TG 16:0_16:0_24:1

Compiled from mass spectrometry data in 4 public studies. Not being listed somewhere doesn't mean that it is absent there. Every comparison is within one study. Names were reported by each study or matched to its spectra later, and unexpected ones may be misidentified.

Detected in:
• skeletal muscle (Danio rerio)	1 study
• superior frontal grey matter (Homo sapiens)	1 study
• superior frontal white matter (Homo sapiens)	1 study
• superior parietal grey matter (Homo sapiens)	1 study
• superior parietal white matter (Homo sapiens)	1 study
• MIA PaCa-2 cells (Homo sapiens)	1 study
• Hep3B cells (Homo sapiens)	1 study